# Rhodotorula toruloides RHTO_05818, Mandelate racemase/muconate lactonizing enzyme [M7WKJ1]

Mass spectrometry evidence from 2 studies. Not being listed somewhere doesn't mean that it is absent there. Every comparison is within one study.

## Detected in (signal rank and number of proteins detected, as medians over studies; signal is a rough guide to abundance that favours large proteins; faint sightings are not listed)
cultured cells [no. 990 of 3100 (1 study)]

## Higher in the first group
xylose vs glucose as sole carbon source — Rhodotorula toruloides CBS 14 cells grown in batch bioreactor cultures under nitrogen limitation — 100x (n=3)

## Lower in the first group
168 h late stationary phase vs 48 h exponential phase — Rhodotorula toruloides cells grown on xylose in batch bioreactors — 1.7x (n=3)